**Homo sapiens ETV4 – ETS translocation variant 4**

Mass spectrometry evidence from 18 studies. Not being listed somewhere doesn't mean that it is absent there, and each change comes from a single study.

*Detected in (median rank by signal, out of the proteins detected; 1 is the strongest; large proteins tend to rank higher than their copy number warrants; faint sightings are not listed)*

- PC-3 cells — #3100 of 6900 (3 studies, 2200 to 5500)
- K029A cells — #3100 of 6300 (1 study)
- A2780 cells — #4400 of 7300 (1 study)
- SW480 cells — #5500 of 8800 (2 studies, 5200 to 5800)
- A375 cells — #5700 of 8600 (2 studies, 5200 to 6100)
- HCT116 cells — #7000 of 11000 (1 study)
- SK-MEL-28 cells — #7400 of 11000 (1 study)

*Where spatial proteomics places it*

- nucleus — NCI-H1975 cells, NCI-H2009 cells

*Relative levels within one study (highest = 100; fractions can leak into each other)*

- KOPN-8 cells 100, MHH-CALL-2 cells 86, COG-LL-356h cells 69, DND-41 cells 57, down to COG-LL-394h cells 9

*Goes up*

- Torin vs DMSO [cultured human cells (FamC set)]: 1.3× (n=4)
- Torin plus CK2 inhibitor vs Torin alone [cultured human cells (FamC set)]: 1.4× (n=4)
- Torin plus ATR inhibitor vs Torin alone [cultured human cells (FamC set)]: 1.5× (n=4)
- chronic BRAF-inhibitor resistant vs parental, both DMSO-treated [human K029A melanoma cells]: 2.2× (n=3)
- PC3 prostate cancer cells vs benign RWPE-1 cells, both in MEM [human PC3 prostate cancer cells vs human RWPE-1 benign prostate epithelial cells]: quantified only in PC3 (n=3)

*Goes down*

- auxin-induced UPF1 depletion (18 h) vs DMSO [human HCT116 cells with auxin-inducible degron-tagged UPF1]: 1.5× (n=5)
- Ngn2-induced neurons (18 days) vs hiPSCs [human hiPSC-derived Ngn2-induced neurons vs human hiPSCs]: 210× (n=2)
- day 3 of neuronal differentiation vs undifferentiated iPSCs [human KOLF2.1J iPSCs differentiated into neurons in culture]: quantified only in day 0 (n=5)
- day 7 of neuronal differentiation vs undifferentiated iPSCs [human KOLF2.1J iPSCs differentiated into neurons in culture]: quantified only in day 0 (n=5)
- day 10 of neuronal differentiation vs undifferentiated iPSCs [human KOLF2.1J iPSCs differentiated into neurons in culture]: quantified only in day 0 (n=5)
- day 14 of neuronal differentiation vs undifferentiated iPSCs [human KOLF2.1J iPSCs differentiated into neurons in culture]: quantified only in day 0 (n=5)

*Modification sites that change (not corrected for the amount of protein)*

- S101 phosphorylation (P43268): MRTX1257 (24 h) vs DMSO [human NCI-H358 lung cancer cells]: 6.3× lower (n=4)
- S101 phosphorylation (P43268): MRTX1257 (72 h) vs DMSO [human NCI-H358 lung cancer cells]: 1.9× lower (n=4)
- S140 phosphorylation (P43268): trametinib (1 µM, 2 h) vs DMSO [human WM239a melanoma cells stably expressing BRAF V600E]: 7.3× lower (n=4)